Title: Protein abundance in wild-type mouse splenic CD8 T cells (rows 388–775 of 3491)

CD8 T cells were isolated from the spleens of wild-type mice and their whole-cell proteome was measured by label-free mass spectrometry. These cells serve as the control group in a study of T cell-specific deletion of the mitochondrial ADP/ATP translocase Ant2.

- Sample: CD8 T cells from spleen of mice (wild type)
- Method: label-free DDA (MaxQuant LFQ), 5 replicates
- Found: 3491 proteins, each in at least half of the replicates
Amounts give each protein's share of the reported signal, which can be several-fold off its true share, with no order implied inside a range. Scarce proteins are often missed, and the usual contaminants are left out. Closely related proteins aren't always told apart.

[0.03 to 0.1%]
gene,name
Abce1,ATP-binding cassette sub-family E member 1
Acadl,"Long-chain specific acyl-CoA dehydrogenase, mitochondrial"
Acadvl,"Very long-chain specific acyl-CoA dehydrogenase, mitochondrial"
Actl6a,Actin-like protein 6A
Add1,Alpha-adducin
Adsl,Adenylosuccinate lyase
Ahsa1,Activator of 90 kDa heat shock protein ATPase homolog 1
Anxa5,Annexin A5
Ap1b1,AP-1 complex subunit beta-1
Arhgef6,Rho guanine nucleotide exchange factor 6
Atp2a3,Sarcoplasmic/endoplasmic reticulum calcium ATPase 3
B4galnt1,"Beta-1,4 N-acetylgalactosaminyltransferase 1"
C1qbp,"Complement component 1 Q subcomponent-binding protein, mitochondrial"
Calm3/Calm2/Calm1,Calmodulin-3
Cand1,Cullin-associated NEDD8-dissociated protein 1
Cbr1,Carbonyl reductase [NADPH] 1
Ccar2,Cell cycle and apoptosis regulator protein 2
Cdc37,Hsp90 co-chaperone Cdc37
Cmpk1,UMP-CMP kinase
Copb1,Coatomer subunit beta
Copg1,Coatomer subunit gamma-1
Coro1b,Coronin-1B
Coro7,Coronin-7
Cox4i1,"Cytochrome c oxidase subunit 4 isoform 1, mitochondrial"
Cpne1,Copine-1
Csk,Tyrosine-protein kinase CSK
Cyrib,CYFIP-related Rac1 interactor B
Ddb1,DNA damage-binding protein 1
Ddx3x/D1Pas1,ATP-dependent RNA helicase DDX3X
Ddx46,Probable ATP-dependent RNA helicase DDX46
Dek,Protein DEK
Dlat,"Dihydrolipoyllysine-residue acetyltransferase component of pyruvate dehydrogenase complex, mitochondrial"
Dld,"Dihydrolipoyl dehydrogenase, mitochondrial"
Dnaja2,DnaJ homolog subfamily A member 2
Dock8,Dedicator of cytokinesis protein 8
Dpp3,Dipeptidyl peptidase 3
Eif3b,Eukaryotic translation initiation factor 3 subunit B
Eif3c,Eukaryotic translation initiation factor 3 subunit C
Eif3d,Eukaryotic translation initiation factor 3 subunit D
Eif3e,Eukaryotic translation initiation factor 3 subunit E
Eif3l,Eukaryotic translation initiation factor 3 subunit L
Eif4h,Eukaryotic translation initiation factor 4H
Elmo1,Engulfment and cell motility protein 1
Etfb,Electron transfer flavoprotein subunit beta
Ewsr1,RNA-binding protein EWS
Farsb,Phenylalanine--tRNA ligase beta subunit
Fkbp4,Peptidyl-prolyl cis-trans isomerase FKBP4
Fmnl1,Formin-like protein 1
Fubp1,Far upstream element-binding protein 1
Fus,RNA-binding protein FUS
G6pdx,Glucose-6-phosphate 1-dehydrogenase X
Gars1,Glycine--tRNA ligase
Gatd3,"Glutamine amidotransferase-like class 1 domain-containing protein 3, mitochondrial"
Gbp9,Guanylate-binding protein 9
Gimap7,"GTPase, IMAP family member 7"
Gimap9,GTPase IMAP family member 9
Glyr1,Cytokine-like nuclear factor N-PAC
Gmfg,Glia maturation factor gamma
Gnb2,Guanine nucleotide-binding protein G(I)/G(S)/G(T) subunit beta-2
Got1,"Aspartate aminotransferase, cytoplasmic"
Gpx1,Glutathione peroxidase 1
Grap2,GRB2-related adaptor protein 2
Grb2,Growth factor receptor-bound protein 2
Gsn,Gelsolin
H2-D1,"H-2 class I histocompatibility antigen, D-B alpha chain"
H2ax,Histone H2AX
Hdac1,Histone deacetylase 1
Hdgf,Hepatoma-derived growth factor
Hnrnph1,Heterogeneous nuclear ribonucleoprotein H
Hnrnpr,Heterogeneous nuclear ribonucleoprotein R
Hnrnpul1,Heterogeneous nuclear ribonucleoprotein U-like protein 1
Hprt1,Hypoxanthine-guanine phosphoribosyltransferase
Hsd17b10,3-hydroxyacyl-CoA dehydrogenase type-2
Hsph1,Heat shock protein 105 kDa
Hyou1,Hypoxia up-regulated protein 1
Idh3a,"Isocitrate dehydrogenase [NAD] subunit alpha, mitochondrial"
Ilf3,Interleukin enhancer-binding factor 3
Immt,MICOS complex subunit Mic60
Impa1,Inositol monophosphatase 1
Itgal,Integrin alpha-L
Kars1,Lysine--tRNA ligase
Kcnab2,Voltage-gated potassium channel subunit beta-2
Kpnb1,Importin subunit beta-1
Limd2,LIM domain-containing protein 2
Lmnb2,Lamin-B2
Lrpprc,"Leucine-rich PPR motif-containing protein, mitochondrial"
Luc7l2,Putative RNA-binding protein Luc7-like 2
Map4,Microtubule-associated protein 4
Mapk1,Mitogen-activated protein kinase 1
Mat2a,S-adenosylmethionine synthase isoform type-2
Mcm2,DNA replication licensing factor MCM2
Mcm3,DNA replication licensing factor MCM3
Mcm5,DNA replication licensing factor MCM5
Mcm6,DNA replication licensing factor MCM6
Mcm7,DNA replication licensing factor MCM7
Mecp2,Methyl-CpG-binding protein 2
Mndal,Myeloid cell nuclear differentiation antigen-like protein
Mri1,Methylthioribose-1-phosphate isomerase
Mta2,Metastasis-associated protein MTA2
Myl12b/Myl9,Myosin regulatory light chain 12B
Nap1l1,Nucleosome assembly protein 1-like 1
Nap1l4,Nucleosome assembly protein 1-like 4
Ndufa4,Cytochrome c oxidase subunit NDUFA4
Ndufv1,"NADH dehydrogenase [ubiquinone] flavoprotein 1, mitochondrial"
Npm3,Nucleoplasmin-3
Nsfl1c,NSFL1 cofactor p47
Nt5c,"5'(3')-deoxyribonucleotidase, cytosolic type"
Numa1,Nuclear mitotic apparatus protein 1
Nup155,Nuclear pore complex protein Nup155
Nup85,Nuclear pore complex protein Nup85
Nup93,Nuclear pore complex protein Nup93
P3h2,Prolyl 3-hydroxylase 2
Paics,Bifunctional phosphoribosylaminoimidazole carboxylase/phosphoribosylaminoimidazole succinocarboxamide synthetase
Pcna,Proliferating cell nuclear antigen
Pdcd11,Protein RRP5 homolog
Pdha1,"Pyruvate dehydrogenase E1 component subunit alpha, somatic form, mitochondrial"
Pdhb,"Pyruvate dehydrogenase E1 component subunit beta, mitochondrial"
Pdia4,Protein disulfide-isomerase A4
Pdia6,Protein disulfide-isomerase A6
Pdlim1,PDZ and LIM domain protein 1
Phgdh,D-3-phosphoglycerate dehydrogenase
Pitpna,Phosphatidylinositol transfer protein alpha isoform
Plaa,Phospholipase A-2-activating protein
Pml,Protein PML
Pnp,Purine nucleoside phosphorylase
Polr2a,DNA-directed RNA polymerase II subunit RPB1
Ppa1,Inorganic pyrophosphatase
Ppp2r1a,Serine/threonine-protein phosphatase 2A 65 kDa regulatory subunit A alpha isoform
Prdx3,"Thioredoxin-dependent peroxide reductase, mitochondrial"
Prdx4,Peroxiredoxin-4
Prkar1a,cAMP-dependent protein kinase type I-alpha regulatory subunit
Prmt1,Protein arginine N-methyltransferase 1
Prss34,Mast cell protease-11
Psma1,Proteasome subunit alpha type-1
Psma2,Proteasome subunit alpha type-2
Psma5,Proteasome subunit alpha type-5
Psmb10,Proteasome subunit beta type-10
Psmb2,Proteasome subunit beta type-2
Psmb3,Proteasome subunit beta type-3
Psmc3,AAA domain-containing protein
Psmd1,26S proteasome non-ATPase regulatory subunit 1
Psmd3,26S proteasome non-ATPase regulatory subunit 3
Psme2,Proteasome activator complex subunit 2
Ptbp3,Polypyrimidine tract-binding protein 3
Ptges3,Prostaglandin E synthase 3
Puf60,Poly(U)-binding-splicing factor PUF60
Pygb,"Glycogen phosphorylase, brain form"
Rab10,Ras-related protein Rab-10
Rab7a,Ras-related protein Rab-7a
Raly,RNA-binding protein Raly
Ranbp2,E3 SUMO-protein ligase RanBP2
Rars1,"Arginine--tRNA ligase, cytoplasmic"
Raver1,Ribonucleoprotein PTB-binding 1
Rbm14,RNA-binding protein 14
Rcc1,Regulator of chromosome condensation
Rigi,Antiviral innate immune response receptor RIG-I
Rpl10a,Large ribosomal subunit protein uL1
Rpl19,Large ribosomal subunit protein eL19
Rpl30,Large ribosomal subunit protein eL30
Rpl32,Large ribosomal subunit protein eL32
Rpn1,Dolichyl-diphosphooligosaccharide--protein glycosyltransferase subunit 1
Rpn2,Dolichyl-diphosphooligosaccharide--protein glycosyltransferase subunit 2
Rps12,Small ribosomal subunit protein eS12
Rps15,Small ribosomal subunit protein uS19
Rps17,Small ribosomal subunit protein eS17
Rps18,Small ribosomal subunit protein uS13
Rps23,Small ribosomal subunit protein uS12
Rps24,Small ribosomal subunit protein eS24
Rps27,Small ribosomal subunit protein eS27
Rps6ka3,Ribosomal protein S6 kinase alpha-3
Rsl1d1,Ribosomal L1 domain-containing protein 1
Rtcb,RNA-splicing ligase RtcB homolog
Ruvbl1,RuvB-like 1
Ruvbl2,RuvB-like 2
Sae1,SUMO-activating enzyme subunit 1
Sec23ip,SEC23-interacting protein
Sfxn1,Sideroflexin-1
Sh3bgrl3,SH3 domain-binding glutamic acid-rich-like protein 3
Slfn1,Schlafen family member 1
Smarca5,SWI/SNF-related matrix-associated actin-dependent regulator of chromatin subfamily A member 5
Smchd1,Structural maintenance of chromosomes flexible hinge domain-containing protein 1
Snrnp40,U5 small nuclear ribonucleoprotein 40 kDa protein
Snrnp70,U1 small nuclear ribonucleoprotein 70 kDa
Snrpd1,Small nuclear ribonucleoprotein Sm D1
Sri,Sorcin
Srsf6,Serine/arginine-rich splicing factor 6
Srsf7,Serine/arginine-rich splicing factor 7
Stk10,Serine/threonine-protein kinase 10
Sucla2,"Succinate--CoA ligase [ADP-forming] subunit beta, mitochondrial"
Suclg1,"Succinate--CoA ligase [ADP/GDP-forming] subunit alpha, mitochondrial"
Supt5h,Transcription elongation factor SPT5
Tap2,Antigen peptide transporter 2
Tgtp1/Tgtp2,T-cell-specific guanine nucleotide triphosphate-binding protein 1
Themis,Protein THEMIS
Thrap3,Thyroid hormone receptor-associated protein 3
Top1,DNA topoisomerase 1
Tpp2,Tripeptidyl-peptidase 2
Tra2b,Transformer-2 protein homolog beta
Tuba4a,Tubulin alpha-4A chain
Txnl1,Thioredoxin-like protein 1
Txnrd1,"Thioredoxin reductase 1, cytoplasmic"
Uba2,SUMO-activating enzyme subunit 2
Ube2i,SUMO-conjugating enzyme UBC9
Ube2n,Ubiquitin-conjugating enzyme E2 N
Ubtf,Nucleolar transcription factor 1
Usp7,Ubiquitin carboxyl-terminal hydrolase 7
Vav1,Proto-oncogene vav
Vrk1,Serine/threonine-protein kinase VRK1
Xpo1,Exportin-1
Xrn2,5'-3' exoribonuclease 2
Zap70,Tyrosine-protein kinase ZAP-70
Zyx,Zyxin

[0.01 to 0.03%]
gene name,description
Abcf1,ATP-binding cassette sub-family F member 1
Acaa1a/Acaa1b,"3-ketoacyl-CoA thiolase A, peroxisomal"
Acads,"Short-chain specific acyl-CoA dehydrogenase, mitochondrial"
Acly,ATP-citrate synthase
Acsf2,"Medium-chain acyl-CoA ligase ACSF2, mitochondrial"
Add3,Gamma-adducin
Ago2,Protein argonaute-2
Akap13,A-kinase anchor protein 13
Akr1a1,Aldo-keto reductase family 1 member A1
Alyref/Alyref2,THO complex subunit 4
Ankrd44,Serine/threonine-protein phosphatase 6 regulatory ankyrin repeat subunit B
Ap2b1,AP-2 complex subunit beta
Apeh,Acylamino-acid-releasing enzyme
Arcn1,Coatomer subunit delta
Arhgap1,Rho GTPase-activating protein 1
Arl6ip5,PRA1 family protein 3
Ass1,Argininosuccinate synthase
Atp5f1d,"ATP synthase F(1) complex subunit delta, mitochondrial"
Atp5pb,"ATP synthase peripheral stalk subunit b, mitochondrial"
Atp5po,"ATP synthase peripheral stalk subunit OSCP, mitochondrial"
Bdh1,"D-beta-hydroxybutyrate dehydrogenase, mitochondrial"
Bub3,Mitotic checkpoint protein BUB3
Cacybp,Calcyclin-binding protein
Capg,Macrophage-capping protein
Cbx1,Chromobox protein homolog 1
Cdc5l,Cell division cycle 5-like protein
Celf2,CUGBP Elav-like family member 2
Cnp,"2',3'-cyclic-nucleotide 3'-phosphodiesterase"
Copb2,Coatomer subunit beta'
Coro1c,Coronin-1C
Cpsf6,Cleavage and polyadenylation specificity factor subunit 6
Crlf3,Cytokine receptor-like factor 3
Ctbp1,C-terminal-binding protein 1
Ctsb,Cathepsin B
Cyc1,"Cytochrome c1, heme protein, mitochondrial"
Cyfip2,Cytoplasmic FMR1-interacting protein 2
Dazap1,DAZ-associated protein 1
Ddost,Dolichyl-diphosphooligosaccharide--protein glycosyltransferase 48 kDa subunit
Ddx23,DEAD (Asp-Glu-Ala-Asp) box polypeptide 23
Ddx6,Probable ATP-dependent RNA helicase DDX6
Dnaja1,DnaJ homolog subfamily A member 1
Dnmt1,DNA (cytosine-5)-methyltransferase 1
Dnpep,Aspartyl aminopeptidase
Dock10,Dedicator of cytokinesis protein 10
Ehd3,EH domain-containing protein 3
Eif2s2,Eukaryotic translation initiation factor 2 subunit 2
Eif3g,Eukaryotic translation initiation factor 3 subunit G
Eif3i,Eukaryotic translation initiation factor 3 subunit I
Eif4b,Eukaryotic translation initiation factor 4B
Eif5,Eukaryotic translation initiation factor 5
Eif6,Eukaryotic translation initiation factor 6
Ephx1,Epoxide hydrolase 1
Esyt2,Extended synaptotagmin-2
Etf1,Eukaryotic peptide chain release factor subunit 1
Farsa,Phenylalanine--tRNA ligase alpha subunit
Fkbp3,Peptidyl-prolyl cis-trans isomerase FKBP3
Flii,Protein flightless-1 homolog
Flnb,Filamin-B
G3bp1,Ras GTPase-activating protein-binding protein 1
Gar1,H/ACA ribonucleoprotein complex subunit 1
Gbp2,Guanylate-binding protein 2
Glod4,Glyoxalase domain-containing protein 4
Gls,"Glutaminase kidney isoform, mitochondrial"
Gmps,GMP synthase [glutamine-hydrolyzing]
Grk2,Beta-adrenergic receptor kinase 1
Gtpbp4,GTP-binding protein 4
Gvin1,Interferon-induced very large GTPase 1
H2az2/H2az1,Histone H2A.V
Hars1,"Histidine--tRNA ligase, cytoplasmic"
Hbbt1,Beta-globin
Hexb,Beta-hexosaminidase subunit beta
Idh3b,Isocitrate dehydrogenase
Ikzf1,DNA-binding protein Ikaros
Ilf2,Interleukin enhancer-binding factor 2
Impdh2,Inosine-5'-monophosphate dehydrogenase 2
Inpp5d,"Phosphatidylinositol 3,4,5-trisphosphate 5-phosphatase 1"
Iqgap2,Ras GTPase-activating-like protein IQGAP2
Ivd,"Isovaleryl-CoA dehydrogenase, mitochondrial"
Kbtbd11,Kelch repeat and BTB domain-containing protein 11
Khdrbs1,"KH domain-containing, RNA-binding, signal transduction-associated protein 1"
Lars,MKIAA1352 protein
Magoh/Magohb,Protein mago nashi homolog
Mcm4,DNA replication licensing factor MCM4
Mical1,[F-actin]-monooxygenase MICAL1
Mogs,Mannosyl-oligosaccharide glucosidase
Mtarc2,Mitochondrial amidoxime reducing component 2
Mtch2,Mitochondrial carrier homolog 2
Mtrex,Exosome RNA helicase MTR4
Myh14,Myosin-14
Ndufa9,"NADH dehydrogenase [ubiquinone] 1 alpha subcomplex subunit 9, mitochondrial"
Nhp2,H/ACA ribonucleoprotein complex subunit 2
Nsf,Vesicle-fusing ATPase
Nudc,Nuclear migration protein nudC
Nudt21,Cleavage and polyadenylation specificity factor subunit 5
Nup153,Nuclear pore complex protein Nup153
Nup205,"MCG21756, isoform CRA_b"
Nup98,Nuclear pore complex protein Nup98-Nup96
Ola1,Obg-like ATPase 1
Otub1,Ubiquitin thioesterase OTUB1
Oxct1,"Succinyl-CoA:3-ketoacid coenzyme A transferase 1, mitochondrial"
Pds5a,Sister chromatid cohesion protein PDS5 homolog A
Pds5b,Sister chromatid cohesion protein PDS5 homolog B
Pgm1,Phosphoglucomutase-1
Pmm2,Phosphomannomutase 2
Pnkp,Bifunctional polynucleotide phosphatase/kinase
Polr2b,DNA-directed RNA polymerase II subunit RPB2
Prep,Prolyl endopeptidase
Prkacb,cAMP-dependent protein kinase catalytic subunit beta
Prkcsh,Glucosidase 2 subunit beta
Prkd2,Serine/threonine-protein kinase D2
Prpf40a,Pre-mRNA-processing factor 40 homolog A
Prpf6,Pre-mRNA-processing factor 6
Psma3,Proteasome subunit alpha type-3
Psmb9,Proteasome subunit beta type-9
Psmc1,26S proteasome regulatory subunit 4
Psmc2,26S proteasome regulatory subunit 7
Psmc4,26S proteasome regulatory subunit 6B
Psmc5,26S proteasome regulatory subunit 8
Psmd11,26S proteasome non-ATPase regulatory subunit 11
Psmd12,26S proteasome non-ATPase regulatory subunit 12
Psmd14,26S proteasome non-ATPase regulatory subunit 14
Psmd5,26S proteasome non-ATPase regulatory subunit 5
Psmd6,26S proteasome non-ATPase regulatory subunit 6
Qars1,Glutamine--tRNA ligase
Rab5c,Ras-related protein Rab-5C
Rab6a,Ras-related protein Rab-6A
Rasal3,RAS protein activator like-3
Rassf2,Ras association domain-containing protein 2
Rbm25,RNA-binding protein 25
Rbm8a,RNA-binding protein 8A
Rnmt,mRNA cap guanine-N(7) methyltransferase
Rpa1,Replication protein A 70 kDa DNA-binding subunit
Rpl29,Large ribosomal subunit protein eL29
Rpl35a,Large ribosomal subunit protein eL33
Rpl36,Large ribosomal subunit protein eL36
Rplp1,Large ribosomal subunit protein P1
Rplp2,Large ribosomal subunit protein P2
Safb2,Scaffold attachment factor B2
Sarnp,SAP domain-containing ribonucleoprotein
Sart1,U4/U6.U5 tri-snRNP-associated protein 1
Sart3,"Spliceosome associated factor 3, U4/U6 recycling protein"
Sec23b,Protein transport protein Sec23B
Sec31a,Protein transport protein Sec31A
Sephs1,"Selenide, water dikinase 1"
Septin2,Septin-2
Sf1,Splicing factor 1
Sf3a3,Splicing factor 3A subunit 3
Sh3gl1,Endophilin-A2
Smarca4,SWI/SNF-related matrix-associated actin-dependent regulator of chromatin subfamily A member 4
Smarcc2,SWI/SNF complex subunit SMARCC2
Snrpb2,U2 small nuclear ribonucleoprotein B''
Snrpd3,Small nuclear ribonucleoprotein Sm D3
Son,Protein SON
Spcs2,Signal peptidase complex subunit 2
Srrm2,Serine/arginine repetitive matrix protein 2
St13,Hsc70-interacting protein
Stat3,Signal transducer and activator of transcription 3
Stat4,Signal transducer and activator of transcription 4
Suclg2,"Succinate--CoA ligase [GDP-forming] subunit beta, mitochondrial"
Sugt1,Protein SGT1 homolog
Tars1,"Threonine--tRNA ligase 1, cytoplasmic"
Tcea1,Transcription elongation factor A protein 1
Tcerg1,Transcription elongation regulator 1
Tes,Tes protein
Thop1,Thimet oligopeptidase
Tmed10,Transmembrane emp24 domain-containing protein 10
Tomm34,Mitochondrial import receptor subunit TOM34
Tpt1,Translationally-controlled tumor protein
Trap1,"Heat shock protein 75 kDa, mitochondrial"
Trip12,E3 ubiquitin-protein ligase TRIP12
Ube2l3,Ubiquitin-conjugating enzyme E2 L3
Upf1,Regulator of nonsense transcripts 1
Vdac3,Non-selective voltage-gated ion channel VDAC3
Vps35,Vacuolar protein sorting-associated protein 35
Wars1,"Tryptophan--tRNA ligase, cytoplasmic"
Ywhab,14-3-3 protein beta/alpha